Homo sapiens B2R4C1, cDNA, FLJ92036, highly similar to Homo sapiens ribosomal protein L31 (RPL31), mRNA

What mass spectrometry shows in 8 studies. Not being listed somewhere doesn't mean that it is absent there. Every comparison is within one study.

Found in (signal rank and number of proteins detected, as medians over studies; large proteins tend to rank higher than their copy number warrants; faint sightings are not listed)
gingival fibroblasts (Homo sapiens with Human alphaherpesvirus 1); no. 220 of 5200 (1 study)
T2 cells; no. 370 of 4700 (1 study)
liver microtissues; no. 210 of 1300 (1 study)
coronary artery smooth muscle cells; no. 490 of 3600 (2 studies, 470 to 500)
hTERT-BJ-5ta fibroblasts; no. 520 of 2300 (1 study)
craniopharyngioma; no. 1100 of 5300 (1 study)

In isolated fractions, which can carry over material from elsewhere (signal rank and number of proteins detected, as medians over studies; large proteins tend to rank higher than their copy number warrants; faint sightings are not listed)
RPE-1 cells, cell-derived extracellular matrix; no. 170 of 1200 (1 study)